## LOC398545 protein (PSIP1), Xenopus laevis

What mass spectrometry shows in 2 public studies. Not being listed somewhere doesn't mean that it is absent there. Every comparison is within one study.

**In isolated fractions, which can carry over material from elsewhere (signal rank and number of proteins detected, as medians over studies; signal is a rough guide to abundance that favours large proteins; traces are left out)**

- egg extract, chromatin: no. 240 of 1100 (2 studies, 210 to 260)

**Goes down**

- sperm chromatin re-isolated from Xenopus laevis egg extract; UV-C irradiated DNA vs untreated DNA: 2.4-fold (n=4)
- chromatin-bound proteins from sperm chromatin incubated in Xenopus laevis egg extract; UV-C (2000 J/m2) treated vs untreated sperm chromatin, both in mock-depleted extract: 1.5-fold (n=4)